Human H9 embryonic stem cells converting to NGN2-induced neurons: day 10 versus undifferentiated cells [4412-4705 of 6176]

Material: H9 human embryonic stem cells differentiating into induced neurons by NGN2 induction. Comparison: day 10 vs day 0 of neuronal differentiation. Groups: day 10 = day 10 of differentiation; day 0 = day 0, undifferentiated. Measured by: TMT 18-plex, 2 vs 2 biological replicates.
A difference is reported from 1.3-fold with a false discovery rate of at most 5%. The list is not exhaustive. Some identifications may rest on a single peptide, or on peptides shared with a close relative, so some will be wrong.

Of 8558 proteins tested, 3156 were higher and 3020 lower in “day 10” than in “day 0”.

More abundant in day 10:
gene name,protein,factor,replicates agreeing
HSPA1L,Heat shock 70 kDa protein 1-like,1.7-fold,2/2
DIP2A,Disco-interacting protein 2 homolog A,1.7-fold,2/2
SCAMP3,Secretory carrier-associated membrane protein 3,1.7-fold,2/2
RPS6KB1,Ribosomal protein S6 kinase beta-1,1.7-fold,2/2
CHMP2A,Charged multivesicular body protein 2a,1.7-fold,2/2
RAB28,Ras-related protein Rab-28,1.7-fold,2/2
C11orf68,UPF0696 protein C11orf68,1.7-fold,2/2
HTATSF1,17S U2 SnRNP complex component HTATSF1,1.7-fold,2/2
DDRGK1,DDRGK domain-containing protein 1,1.7-fold,2/2
BSCL2,Seipin,1.7-fold,2/2
GOLGA1,Golgin subfamily A member 1,1.7-fold,2/2
DYRK1A,Dual specificity tyrosine-phosphorylation-regulated kinase 1A,1.7-fold,2/2
CYP51A1,Lanosterol 14-alpha demethylase,1.7-fold,2/2
FRS2,Fibroblast growth factor receptor substrate 2,1.7-fold,2/2
TBC1D12,TBC1 domain family member 12,1.7-fold,2/2
TP53I13,Tumor protein p53-inducible protein 13,1.7-fold,2/2
R3HCC1,R3H and coiled-coil domain-containing protein 1,1.7-fold,2/2
CDH4,Cadherin-4,1.7-fold,2/2
NAB2,NGFI-A-binding protein 2,1.7-fold,2/2
IFNAR1,Interferon alpha/beta receptor 1,1.7-fold,2/2
SENP5,Sentrin-specific protease 5,1.7-fold,2/2
YIF1B,Protein YIF1B,1.7-fold,2/2
SEPTIN7,Septin-7,1.7-fold,2/2
PPP2R5C,Serine/threonine-protein phosphatase 2A 56 kDa regulatory subunit gamma isoform,1.7-fold,2/2
RETREG2,Reticulophagy regulator 2,1.7-fold,2/2
CTTNBP2NL,CTTNBP2 N-terminal-like protein,1.7-fold,2/2
RRAGA,Ras-related GTP-binding protein A,1.7-fold,2/2
SNRNP27,U4/U6.U5 small nuclear ribonucleoprotein 27 kDa protein,1.7-fold,2/2
TRIM23,E3 ubiquitin-protein ligase TRIM23,1.7-fold,2/2
EXOC8,Exocyst complex component 8,1.7-fold,2/2
RNGTT,mRNA-capping enzyme,1.7-fold,2/2
RAP2A,Ras-related protein Rap-2a,1.7-fold,2/2
HMGB1,High mobility group protein B1,1.7-fold,2/2
SYTL4,Synaptotagmin-like protein 4,1.7-fold,2/2
RAB6A,Ras-related protein Rab-6A,1.7-fold,2/2
GNPAT,Dihydroxyacetone phosphate acyltransferase,1.7-fold,2/2
DIABLO,Diablo IAP-binding mitochondrial protein,1.7-fold,2/2
AIMP2,Aminoacyl tRNA synthase complex-interacting multifunctional protein 2,1.7-fold,2/2
RAC1,Ras-related C3 botulinum toxin substrate 1,1.7-fold,2/2
TMEM63B,"Isoform of Q5T3F8, CSC1-like protein 2",1.7-fold,2/2
ATP5MK,"ATP synthase F(0) complex subunit k, mitochondrial",1.7-fold,2/2
PTPRA,Receptor-type tyrosine-protein phosphatase alpha,1.7-fold,2/2
NDUFB3,NADH dehydrogenase [ubiquinone] 1 beta subcomplex subunit 3,1.7-fold,2/2
FAM98B,Protein FAM98B,1.7-fold,2/2
DENND4B,DENN domain-containing protein 4B,1.7-fold,2/2
CCDC82,Coiled-coil domain-containing protein 82,1.7-fold,2/2
TST,Thiosulfate sulfurtransferase,1.7-fold,2/2
INHBE,Inhibin beta E chain,1.7-fold,2/2
TECPR2,Tectonin beta-propeller repeat-containing protein 2,1.7-fold,2/2
SLC35F6,Solute carrier family 35 member F6,1.7-fold,2/2
ABCB6,ATP-binding cassette sub-family B member 6,1.7-fold,2/2
STRIP1,Striatin-interacting protein 1,1.7-fold,2/2
MIGA2,Mitoguardin 2,1.7-fold,2/2
PHTF2,Protein PHTF2,1.7-fold,2/2
ACVR1,Activin receptor type-1,1.7-fold,2/2
VPS25,Vacuolar protein-sorting-associated protein 25,1.7-fold,2/2
CAP2,Adenylyl cyclase-associated protein 2,1.7-fold,2/2
KLHL25,Kelch-like protein 25,1.7-fold,2/2
RASSF2,Ras association domain-containing protein 2,1.7-fold,2/2
PPP1R8,Nuclear inhibitor of protein phosphatase 1,1.7-fold,2/2
USP20,Ubiquitin carboxyl-terminal hydrolase 20,1.7-fold,2/2
KPNA1,Importin subunit alpha-5,1.7-fold,2/2
RALGPS2,Ras-specific guanine nucleotide-releasing factor RalGPS2,1.7-fold,2/2
SLC25A32,Solute carrier family 25 member 32,1.6-fold,2/2
GNAQ,Guanine nucleotide-binding protein G(q) subunit alpha,1.6-fold,2/2
NPC2,NPC intracellular cholesterol transporter 2,1.6-fold,2/2
CYTH1,Cytohesin-1,1.6-fold,2/2
FNTB,Protein farnesyltransferase subunit beta,1.6-fold,2/2
OSBPL6,Oxysterol-binding protein-related protein 6,1.6-fold,2/2
ADAM22,Disintegrin and metalloproteinase domain-containing protein 22,1.6-fold,2/2
OSTM1,Osteopetrosis-associated transmembrane protein 1,1.6-fold,2/2
HIRIP3,HIRA-interacting protein 3,1.6-fold,2/2
VPS39,Vam6/Vps39-like protein,1.6-fold,2/2
NDUFS6,"NADH dehydrogenase [ubiquinone] iron-sulfur protein 6, mitochondrial",1.6-fold,2/2
SLC49A4,Solute carrier family 49 member 4,1.6-fold,2/2
NGLY1,Peptide-N(4)-(N-acetyl-beta-glucosaminyl)asparagine amidase,1.6-fold,2/2
ADPRM,Manganese-dependent ADP-ribose/CDP-alcohol diphosphatase,1.6-fold,2/2
ADO,2-aminoethanethiol dioxygenase,1.6-fold,2/2
TP53BP1,TP53-binding protein 1,1.6-fold,2/2
KMT5C,Histone-lysine N-methyltransferase KMT5C,1.6-fold,2/2
ISOC1,Isochorismatase domain-containing protein 1,1.6-fold,2/2
ACSS2,"Acetyl-coenzyme A synthetase, cytoplasmic",1.6-fold,2/2
ARRB1,Beta-arrestin-1,1.6-fold,2/2
POGLUT3,Protein O-glucosyltransferase 3,1.6-fold,2/2
MIPOL1,Mirror-image polydactyly gene 1 protein,1.6-fold,2/2
DTD1,D-aminoacyl-tRNA deacylase 1,1.6-fold,2/2
C12orf57,Protein C10,1.6-fold,2/2
TMEM97,Sigma intracellular receptor 2,1.6-fold,2/2
OTULIN,Ubiquitin thioesterase otulin,1.6-fold,2/2
FBXO10,F-box only protein 10,1.6-fold,2/2
UQCRFS1,"Cytochrome b-c1 complex subunit Rieske, mitochondrial",1.6-fold,2/2
SEPTIN4,Septin-4,1.6-fold,2/2
LZTS2,Leucine zipper putative tumor suppressor 2,1.6-fold,2/2
CPNE3,Copine-3,1.6-fold,2/2
LRRC8D,Volume-regulated anion channel subunit LRRC8D,1.6-fold,2/2
ARMC5,Armadillo repeat-containing protein 5,1.6-fold,2/2
RFX3,Transcription factor RFX3,1.6-fold,2/2
DYNLRB1,Dynein light chain roadblock-type 1,1.6-fold,2/2
PTDSS2,Phosphatidylserine synthase 2,1.6-fold,2/2
SLC25A15,Mitochondrial ornithine transporter 1,1.6-fold,2/2
HPCAL1,Hippocalcin-like protein 1,1.6-fold,2/2
EBAG9,Receptor-binding cancer antigen expressed on SiSo cells,1.6-fold,2/2
OS9,Protein OS-9,1.6-fold,2/2
DCAF10,DDB1- and CUL4-associated factor 10,1.6-fold,2/2
ARL5A,ADP-ribosylation factor-like protein 5A,1.6-fold,2/2
RBM3,RNA-binding protein 3,1.6-fold,2/2
NXN,Nucleoredoxin,1.6-fold,2/2
IRAK1,Interleukin-1 receptor-associated kinase 1,1.6-fold,2/2
GANAB,Neutral alpha-glucosidase AB,1.6-fold,2/2
MAN2C1,Alpha-mannosidase 2C1,1.6-fold,2/2
RBM15B,Putative RNA-binding protein 15B,1.6-fold,2/2
IGF2BP3,Insulin-like growth factor 2 mRNA-binding protein 3,1.6-fold,2/2
MT-ND2,NADH-ubiquinone oxidoreductase chain 2,1.6-fold,2/2
RALGAPB,Ral GTPase-activating protein subunit beta,1.6-fold,2/2
FAH,Fumarylacetoacetase,1.6-fold,2/2
GSS,Glutathione synthetase,1.6-fold,2/2
SMAD1,Mothers against decapentaplegic homolog 1,1.6-fold,2/2
COQ6,"Ubiquinone biosynthesis monooxygenase COQ6, mitochondrial",1.6-fold,2/2
LMAN2L,VIP36-like protein,1.6-fold,2/2
ANP32A,Acidic leucine-rich nuclear phosphoprotein 32 family member A,1.6-fold,2/2
ABHD17A,Alpha/beta hydrolase domain-containing protein 17A,1.6-fold,2/2
RRAGC,Ras-related GTP-binding protein C,1.6-fold,2/2
KCNAB2,Voltage-gated potassium channel subunit beta-2,1.6-fold,2/2
CAMKK2,Calcium/calmodulin-dependent protein kinase kinase 2,1.6-fold,2/2
UBP1,Upstream-binding protein 1,1.6-fold,2/2
NT5C2,Cytosolic purine 5'-nucleotidase,1.6-fold,2/2
PEX11G,Peroxisomal membrane protein 11C,1.6-fold,2/2
SEPTIN2,Septin-2,1.6-fold,2/2
POMK,Protein O-mannose kinase,1.6-fold,2/2
TSNAX,Translin-associated protein X,1.6-fold,2/2
ABHD16A,Phosphatidylserine lipase ABHD16A,1.6-fold,2/2
SCG5,Neuroendocrine protein 7B2,1.6-fold,2/2
ZBED4,Zinc finger BED domain-containing protein 4,1.6-fold,2/2
DDOST,Dolichyl-diphosphooligosaccharide--protein glycosyltransferase 48 kDa subunit,1.6-fold,2/2
AHNAK2,Protein AHNAK2,1.6-fold,2/2
TBL2,Transducin beta-like protein 2,1.6-fold,2/2
NDUFA13,NADH dehydrogenase [ubiquinone] 1 alpha subcomplex subunit 13,1.6-fold,2/2
CERS6,Ceramide synthase 6,1.6-fold,2/2
RAPGEF1,Rap guanine nucleotide exchange factor 1,1.6-fold,2/2
ILKAP,Integrin-linked kinase-associated serine/threonine phosphatase 2C,1.6-fold,2/2
LPIN1,Phosphatidate phosphatase LPIN1,1.6-fold,2/2
SPR,Sepiapterin reductase,1.6-fold,2/2
IFT20,Intraflagellar transport protein 20 homolog,1.6-fold,2/2
PPM1A,Protein phosphatase 1A,1.6-fold,2/2
LSM3,U6 snRNA-associated Sm-like protein LSm3,1.6-fold,2/2
TBP,TATA-box-binding protein,1.6-fold,2/2
PSMD10,26S proteasome non-ATPase regulatory subunit 10,1.6-fold,2/2

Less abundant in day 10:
gene,protein name,factor,replicates agreeing
GPD1,"Glycerol-3-phosphate dehydrogenase [NAD(+)], cytoplasmic",1.6-fold,2/2
TOM1L1,TOM1-like protein 1,1.6-fold,2/2
HNRNPC,Heterogeneous nuclear ribonucleoproteins C1/C2,1.6-fold,2/2
IPO7,Importin-7,1.6-fold,2/2
RBM6,RNA-binding protein 6,1.6-fold,2/2
TSHZ3,Teashirt homolog 3,1.6-fold,2/2
PDE2A,"cGMP-dependent 3',5'-cyclic phosphodiesterase",1.6-fold,2/2
ECHDC1,Ethylmalonyl-CoA decarboxylase,1.6-fold,2/2
AMDHD2,N-acetylglucosamine-6-phosphate deacetylase,1.6-fold,2/2
FGFR1,Fibroblast growth factor receptor 1,1.6-fold,2/2
AAMP,Angio-associated migratory cell protein,1.6-fold,2/2
PRMT5,Protein arginine N-methyltransferase 5,1.6-fold,2/2
APIP,Methylthioribulose-1-phosphate dehydratase,1.6-fold,2/2
GMPPA,Mannose-1-phosphate guanylyltransferase regulatory subunit alpha,1.6-fold,2/2
DESI2,Deubiquitinase DESI2,1.6-fold,2/2
MYBL2,Myb-related protein B,1.6-fold,2/2
PDCD10,Programmed cell death protein 10,1.6-fold,2/2
KDM3A,Lysine-specific demethylase 3A,1.6-fold,2/2
CEP83,Centrosomal protein of 83 kDa,1.6-fold,2/2
NCAPG2,Condensin-2 complex subunit G2,1.6-fold,2/2
DDX39A,ATP-dependent RNA helicase DDX39A,1.6-fold,2/2
PEX1,Peroxisomal ATPase PEX1,1.6-fold,2/2
SBK1,Serine/threonine-protein kinase SBK1,1.6-fold,2/2
PRC1,Protein regulator of cytokinesis 1,1.6-fold,2/2
ZNF691,Zinc finger protein 691,1.6-fold,2/2
RPAP3,RNA polymerase II-associated protein 3,1.6-fold,2/2
PICK1,PRKCA-binding protein,1.6-fold,2/2
BOD1L1,Biorientation of chromosomes in cell division protein 1-like 1,1.6-fold,2/2
MRPL15,Large ribosomal subunit protein uL15m,1.6-fold,2/2
CSPG4,Chondroitin sulfate proteoglycan 4,1.6-fold,2/2
KANK2,KN motif and ankyrin repeat domain-containing protein 2,1.6-fold,2/2
CDK11A,Cyclin-dependent kinase 11A,1.6-fold,2/2
PPA1,Inorganic pyrophosphatase,1.6-fold,2/2
TMX2,Thioredoxin-related transmembrane protein 2,1.6-fold,2/2
RPS24,Small ribosomal subunit protein eS24,1.6-fold,2/2
PLEKHO1,Pleckstrin homology domain-containing family O member 1,1.6-fold,2/2
METTL13,eEF1A lysine and N-terminal methyltransferase,1.6-fold,2/2
NSUN2,RNA cytosine C(5)-methyltransferase NSUN2,1.6-fold,2/2
DNAJC15,DnaJ homolog subfamily C member 15,1.6-fold,2/2
RNASEH1,Ribonuclease H1,1.6-fold,2/2
SORD,Sorbitol dehydrogenase,1.6-fold,2/2
MLLT10,Protein AF-10,1.6-fold,2/2
SNRPA1,U2 small nuclear ribonucleoprotein A',1.6-fold,2/2
THRAP3,Thyroid hormone receptor-associated protein 3,1.6-fold,2/2
ITGB3BP,Centromere protein R,1.6-fold,2/2
TTI2,TELO2-interacting protein 2,1.6-fold,2/2
AP3D1,AP-3 complex subunit delta-1,1.6-fold,2/2
MYL9,Myosin regulatory light polypeptide 9,1.6-fold,2/2
UTRN,Utrophin,1.6-fold,2/2
DMXL1,DmX-like protein 1,1.6-fold,2/2
PTRH2,"Peptidyl-tRNA hydrolase 2, mitochondrial",1.6-fold,2/2
RNF8,E3 ubiquitin-protein ligase RNF8,1.6-fold,2/2
UAP1L1,UDP-N-acetylhexosamine pyrophosphorylase-like protein 1,1.6-fold,2/2
WDR77,Methylosome protein WDR77,1.6-fold,2/2
UTP14C,U3 small nucleolar RNA-associated protein 14 homolog C,1.6-fold,2/2
ZDHHC7,Palmitoyltransferase ZDHHC7,1.6-fold,2/2
INO80B,INO80 complex subunit B,1.6-fold,2/2
MKNK1,MAP kinase-interacting serine/threonine-protein kinase 1,1.6-fold,2/2
RPS8,Small ribosomal subunit protein eS8,1.6-fold,2/2
STAT5B,Signal transducer and activator of transcription 5B,1.6-fold,2/2
ZMYM6,Zinc finger MYM-type protein 6,1.6-fold,2/2
PRKCI,Protein kinase C iota type,1.6-fold,2/2
ZWILCH,Protein zwilch homolog,1.6-fold,2/2
CHD8,Chromodomain-helicase-DNA-binding protein 8,1.6-fold,2/2
MNS1,Meiosis-specific nuclear structural protein 1,1.6-fold,2/2
CACYBP,Calcyclin-binding protein,1.6-fold,2/2
E2F5,Transcription factor E2F5,1.6-fold,2/2
CUTC,Copper homeostasis protein cutC homolog,1.6-fold,2/2
MLF2,Myeloid leukemia factor 2,1.6-fold,2/2
DHCR7,7-dehydrocholesterol reductase,1.6-fold,2/2
OTUD3,OTU domain-containing protein 3,1.6-fold,2/2
HGH1,Protein HGH1 homolog,1.6-fold,2/2
MLLT1,Protein ENL,1.6-fold,2/2
MLH1,DNA mismatch repair protein Mlh1,1.6-fold,2/2
MRPS2,Small ribosomal subunit protein uS2m,1.6-fold,2/2
EIF3K,Eukaryotic translation initiation factor 3 subunit K,1.6-fold,2/2
NOSIP,Nitric oxide synthase-interacting protein,1.6-fold,2/2
ANAPC10,Anaphase-promoting complex subunit 10,1.6-fold,2/2
STRAP,Serine-threonine kinase receptor-associated protein,1.6-fold,2/2
PRMT1,Protein arginine N-methyltransferase 1,1.6-fold,2/2
CNDP2,Cytosolic non-specific dipeptidase,1.6-fold,2/2
RPL24,Large ribosomal subunit protein eL24,1.6-fold,2/2
ADI1,Acireductone dioxygenase,1.6-fold,2/2
WDR89,WD repeat-containing protein 89,1.6-fold,2/2
ATP5MF-PTCD1,"ATP5MF-PTCD1 readthrough, ATP5MF-PTCD1 readthrough",1.6-fold,2/2
NCAPD3,Condensin-2 complex subunit D3,1.6-fold,2/2
MIX23,Protein MIX23,1.6-fold,2/2
IPO5,Importin-5,1.6-fold,2/2
EXOSC7,Exosome complex component RRP42,1.6-fold,2/2
EIF4E2,Eukaryotic translation initiation factor 4E type 2,1.6-fold,2/2
USP19,Ubiquitin carboxyl-terminal hydrolase 19,1.6-fold,2/2
SAMD4A,Protein Smaug homolog 1,1.6-fold,2/2
TAF7,Transcription initiation factor TFIID subunit 7,1.6-fold,2/2
ETNK1,Ethanolamine kinase 1,1.6-fold,2/2
TNFAIP8,Tumor necrosis factor alpha-induced protein 8,1.6-fold,2/2
TUFT1,Tuftelin,1.6-fold,2/2
RTF1,RNA polymerase-associated protein RTF1 homolog,1.6-fold,2/2
QSOX2,Sulfhydryl oxidase 2,1.6-fold,2/2
NUDC,Nuclear migration protein nudC,1.6-fold,2/2
TRIM37,E3 ubiquitin-protein ligase TRIM37,1.6-fold,2/2
RPL18A,Large ribosomal subunit protein eL20,1.6-fold,2/2
NHS,Actin remodeling regulator NHS,1.6-fold,2/2
MAT2A,S-adenosylmethionine synthase isoform type-2,1.6-fold,2/2
TANGO6,Transport and Golgi organization protein 6 homolog,1.6-fold,2/2
ADAM17,Disintegrin and metalloproteinase domain-containing protein 17,1.6-fold,2/2
IRF3,Interferon regulatory factor 3,1.6-fold,2/2
AARS1,"Alanine--tRNA ligase, cytoplasmic",1.6-fold,2/2
ODF2,Outer dense fiber protein 2,1.6-fold,2/2
SUZ12,Polycomb protein SUZ12,1.6-fold,2/2
RPP25L,Ribonuclease P protein subunit p25-like protein,1.6-fold,2/2
SYN2,Synapsin-2,1.6-fold,2/2
PDLIM5,PDZ and LIM domain protein 5,1.6-fold,2/2
FIP1L1,Pre-mRNA 3'-end-processing factor FIP1,1.6-fold,2/2
EDRF1,Erythroid differentiation-related factor 1,1.6-fold,2/2
ZRANB3,DNA annealing helicase and endonuclease ZRANB3,1.6-fold,2/2
ABHD4,(Lyso)-N-acylphosphatidylethanolamine lipase,1.6-fold,2/2
ATP13A2,Polyamine-transporting ATPase 13A2,1.6-fold,2/2
PHAX,Phosphorylated adapter RNA export protein,1.6-fold,2/2
PTCD3,Small ribosomal subunit protein mS39,1.6-fold,2/2
SP1,Transcription factor Sp1,1.6-fold,2/2
SERBP1,SERPINE1 mRNA-binding protein 1,1.6-fold,2/2
SARS2,"Serine--tRNA ligase, mitochondrial",1.6-fold,2/2
HASPIN,Serine/threonine-protein kinase haspin,1.6-fold,2/2
YEATS4,YEATS domain-containing protein 4,1.6-fold,2/2
MOV10,Helicase MOV-10,1.6-fold,2/2
CDV3,Protein CDV3 homolog,1.6-fold,2/2
GGA3,ADP-ribosylation factor-binding protein GGA3,1.6-fold,2/2
TMA7,Translation machinery-associated protein 7,1.6-fold,2/2
FLII,Protein flightless-1 homolog,1.6-fold,2/2
FOXRED1,FAD-dependent oxidoreductase domain-containing protein 1,1.6-fold,2/2
CNTRL,Centriolin,1.6-fold,2/2
WDR83,WD repeat domain-containing protein 83,1.6-fold,2/2
RANBP10,Ran-binding protein 10,1.6-fold,2/2
CSNK1A1,Casein kinase I isoform alpha,1.6-fold,2/2
CLIC6,Chloride intracellular channel protein 6,1.6-fold,2/2
HDGFL2,Hepatoma-derived growth factor-related protein 2,1.5-fold,2/2
MRPL51,Large ribosomal subunit protein mL51,1.5-fold,2/2
ALDOC,Fructose-bisphosphate aldolase C,1.5-fold,2/2
CDC40,Pre-mRNA-processing factor 17,1.5-fold,2/2
MRPL39,Large ribosomal subunit protein mL39,1.5-fold,2/2
NME7,Nucleoside diphosphate kinase homolog 7,1.5-fold,2/2
MTFMT,"Methionyl-tRNA formyltransferase, mitochondrial",1.5-fold,2/2
QRICH1,Transcriptional regulator QRICH1,1.5-fold,2/2
ANAPC1,Anaphase-promoting complex subunit 1,1.5-fold,2/2
KCTD9,BTB/POZ domain-containing protein KCTD9,1.5-fold,2/2
SCAF1,"Splicing factor, arginine/serine-rich 19",1.5-fold,2/2
CDK1,Cyclin-dependent kinase 1,1.5-fold,2/2